== MBLAC2 (Acyl-coenzyme A thioesterase MBLAC2), Bos taurus ==

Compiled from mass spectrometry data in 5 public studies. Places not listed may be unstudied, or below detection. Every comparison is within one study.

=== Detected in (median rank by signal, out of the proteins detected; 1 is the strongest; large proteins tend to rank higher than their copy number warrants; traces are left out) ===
  arcuate nucleus  rank 1300 of 4300 (1 study)
  sperm  rank 1400 of 2500 (1 study)
  kidney  rank 2400 of 5200 (1 study)
  anterior pituitary  rank 2200 of 3800 (1 study)

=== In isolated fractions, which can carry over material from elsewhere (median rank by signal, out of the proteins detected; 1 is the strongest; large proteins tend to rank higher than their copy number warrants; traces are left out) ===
  heart, mitochondria  rank 1000 of 3500 (1 study)